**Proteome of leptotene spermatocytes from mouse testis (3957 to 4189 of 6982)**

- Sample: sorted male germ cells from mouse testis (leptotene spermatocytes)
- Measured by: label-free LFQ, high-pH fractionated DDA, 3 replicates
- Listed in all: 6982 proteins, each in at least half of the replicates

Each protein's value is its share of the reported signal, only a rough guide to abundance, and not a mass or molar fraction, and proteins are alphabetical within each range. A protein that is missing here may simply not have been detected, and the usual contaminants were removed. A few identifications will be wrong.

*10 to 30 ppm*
gene_name	accession
Aasdhppt	Q9CQF6
Abcb8	Q9CXJ4
Acd	Q5EE38
Acsl4	Q9QUJ7
Actr8	Q8R2S9
Adck1	Q9D0L4
Aff4	Q9ESC8
Aida	Q8C4Q6
Akirin2	B1AXD8
Ankrd13a	Q80UP5
Ano10	Q8BH79
Ap4m1	Q9JKC7
Arl14ep	Q8BIX3
Arl2	Q9D0J4
Atf6b	O35451
Atf7	Q8R0S1
Atg14	Q8CDJ3
Atp2c1	Q80XR2
Azi2	Q9QYP6
Bloc1s1	O55102
Bloc1s5	Q8R015
Blvrb	Q923D2
Bpgm	P15327
Calcoco1	Q8CGU1
Ccdc112	A0AUP1
Ccdc137	Q8R0K4
Ccdc97	Q9DBT3
Ccm2	Q8K2Y9
Ccz1	Q8C1Y8
Cdc27	A2A6Q5
Cdkal1	Q91WE6
Cds2	Q99L43
Cenpa	O35216
Cenpp	Q9CZ92
Cenpu	Q8C4M7
Cep295	Q8BQ48
Cep41	Q99NF3
Cep78	Q6IRU7
Cep83	Q9D5R3
Cetn3	O35648
Cggbp1	Q8BHG9
Champ1	Q8K327
Chp1	P61022
Cnot6	Q8K3P5
Col6a1	Q04857
Commd3	Q63829
Cpap	Q569L8
Cul9	Q80TT8
Cwc25	Q9DBF7
Cwf19l2	Q8BG79
Ddx49	Q4FZF3
Dhx33	Q80VY9
Dip2a	Q8BWT5
Dock1	Q8BUR4
Dpm1	O70152
Drap1	Q9D6N5
Ehd2	Q8BH64
Eif4enif1	Q9EST3
Elmod2	Q8BGF6
Emc10	Q3TAS6
Ercc8	Q8CFD5
Eri3	Q8C460
Eya3	P97480
Faah	O08914
Fam135a	Q6NS59
Fam13b	Q8K2H3
Fam20b	Q8VCS3
Fbxo28	Q8BIG4
Firrm	Q3TQQ9
Flad1	Q8R123
Fnbp4	Q6ZQ03
Fthl17e	Q99MX2
Gabpb2	P81069
Ggh	Q9Z0L8
Ggps1	Q9WTN0
Gmpr2	Q99L27
Gon4l	Q9DB00
Gpsm2	Q8VDU0
Guf1	Q8C3X4
Hars2	Q99KK9
Hjurp	Q6PG16
Homer1	Q9Z2Y3
Iftap	Q9CQI4
Impa2	Q91UZ5
Ing3	Q8VEK6
Ing5	Q9D8Y8
Isca2	Q9DCB8
Jmjd1c	Q69ZK6
Jup	Q02257
Kcmf1	Q80UY2
Kiaa1210	E9Q0C6
Kif5c	P28738
Knl1	Q66JQ7
Krit1	Q6S5J6
Lactb2	Q99KR3
Larp4b	Q6A0A2
Lasp1	Q61792
Lims1/Lims2	Q99JW4
Lin28b	Q45KJ6
Llgl1	Q80Y17
Lmbrd2	Q8C561
Lonrf3	Q9D4H7
Lpp	Q8BFW7
Lrrc46	Q9DAP0
Lrsam1	Q80ZI6
Mast2	Q60592
Maz	P56671
Mcrs1	Q99L90
Med16	Q6PGF3
Med25	Q8VCB2
Mgat2	Q921V5
Mgme1	Q9CXC3
Mindy3	Q9CV28
Mlh1	Q9JK91
Mms22l	B1AUR6
Mrfap1	Q9CQL7
Mrgbp	Q9DAT2
Mrpl1	Q99N96
Mrpl44	Q9CY73
Mrpl50	Q8VDT9
Mrps25	Q9D125
Mtmr12	Q80TA6
Mx1	P09922
Mysm1	Q69Z66
Mzt1	Q8BUR9
Ndufb11	O09111
Ndufb6	Q3UIU2
Necap2	Q9D1J1
Nefm	P08553
Nek4	Q9Z1J2
Nfrkb	Q6PIJ4
Nme7	Q9QXL8
Npepl1	Q6NSR8
Nrde2	Q80XC6
Nudt14	Q9D142
Nudt19	P11930
Oxct2a/Oxct2b	Q9JJN4
Pacrgl	Q9D3X5
Paox	Q8C0L6
Pcgf2/Bmi1	P23798
Pcif1	P59114
Pfkp	Q9WUA3
Phf23	Q8BSN5
Plcl2	Q8K394
Pld3	O35405
Plekhf2	Q91WB4
Pnp	P23492
Pnpla6	Q3TRM4
Polr1g	Q76KJ5
Pomt2	Q8BGQ4
Pop4	Q9CR08
Ppip5k2	Q6ZQB6
Ppm1a	P49443
Ppp1r11	Q8K1L5
Pramel1	Q99MW3
Prcp	Q7TMR0
Prkacb	P68181
Prkci	Q62074
Prkx	Q922R0
Ptprc	P06800
Pxdn	Q3UQ28
Q8K039	Q8K039
Q8VCE4	Q8VCE4
Q9D937	Q9D937
Qtrt1	Q9JMA2
Rab43	Q8CG50
Rabgef1	Q9JM13
Rad1	Q9QWZ1
Rad23a	P54726
Rbbp8	Q80YR6
Rbm34	Q8C5L7
Rbm4	Q8C7Q4
Rcor3	Q6PGA0
Reep6	Q9JM62
Rere	Q80TZ9
Rhebl1	Q9D8T3
Rimoc1	Q8BR90
Ring1	O35730
Riok1	Q922Q2
Rnf126	Q91YL2
Sac3d1	A6H687
Sco1	Q5SUC9
Sco2	Q8VCL2
Scoc	Q78YZ6
Sec24a	Q3U2P1
Selenos	Q9BCZ4
Setdb2	Q8C267
Slc25a10	Q9QZD8
Slc25a11	Q9CR62
Slc25a25	A2ASZ8
Smad4	P97471
Smg5	Q6ZPY2
Snip1	Q8BIZ6
Snrnp27	Q8K194
Snx4	Q91YJ2
Spdl1	Q923A2
Srpk2	O54781
Ssbp3	Q9D032
Suco	Q8C341
Tanc2	A2A690
Tango2	P54797
Tatdn1	Q6P8M1
Tbc1d4	Q8BYJ6
Tent4b	Q68ED3
Thap12	Q9CUX1
Tle4	Q62441
Tlk1	Q8C0V0
Tmem126a	Q9D8Y1
Tnrc6a	Q3UHK8
Tom1l1	Q923U0
Tpd52	Q62393
Tpgs2	Q66JT5
Trdmt1	O55055
Tti1	Q91V83
Tubb3	Q9ERD7
Tyw5	A2RSX7
Uaca	Q8CGB3
Ube2c	Q9D1C1
Ube2h	P62257
Ube2t	Q9CQ37
Ufc1	Q9CR09
Uqcc2	Q9CQY6
Urm1	Q9D2P4
Usp36	B1AQJ2
Utp14b	Q6EJB6
Vil1	Q62468
Wee1	P47810
Xrn1	P97789
Yeats2	Q3TUF7
Yipf3	Q3UDR8
Zc3h8	Q9JJ48
Zfyve16	Q80U44
Znf706	Q9D115